## Kinesin-like protein KIN-14B (KIN14B) in Arabidopsis thaliana

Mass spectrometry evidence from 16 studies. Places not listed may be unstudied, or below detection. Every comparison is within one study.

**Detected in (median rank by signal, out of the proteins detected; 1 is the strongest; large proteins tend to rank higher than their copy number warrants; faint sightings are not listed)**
- shoot | #2100 of 5200 (4 studies, 700 to 2700)
- cell suspension culture | #2200 of 4800 (1 study)
- leaf epidermis | #2000 of 3700 (1 study)
- leaf | #2000 of 3700 (1 study)
- seed | #3200 of 7800 (1 study)
- seedling | #2800 of 5800 (5 studies, 1600 to 3600)
- root | #3100 of 6600 (5 studies, 420 to 3500)
- leaf epidermis (Arabidopsis thaliana with Fusarium graminearum) | #2300 of 3600 (1 study)

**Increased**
- seeds of Arabidopsis thaliana accession Cvi-0 vs seeds of Arabidopsis thaliana accession Col-0; Cvi-0 vs Col-0, imbibed seeds, polysomal fraction: 4.3-fold (n=3)

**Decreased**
- Arabidopsis thaliana Col-0 plants; carbon starvation vs control with carbon: 18-fold (n=4)
- Arabidopsis thaliana plants; carbon starvation vs control with carbon, in atg5 knockout: 5.7-fold (n=4)
- Arabidopsis thaliana plants; carbon starvation vs control with carbon, in atg8 nine-gene mutant: 7.1-fold (n=4)

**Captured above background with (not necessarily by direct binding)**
- streptavidin pull-downs from 5-day-old Arabidopsis thaliana whole seedlings; TurboID-YFP-LTI6b pull-down vs no-bait background control, in Col-0: quantified only in Col-0 LTI6b bait (n=3)
- streptavidin pull-downs of biotinylated proteins from five-day-old Arabidopsis thaliana seedlings; TurboID-YFP-REM1.2 vs Col-0 without TurboID, both in control medium: quantified only in REM1.2 control (n=3)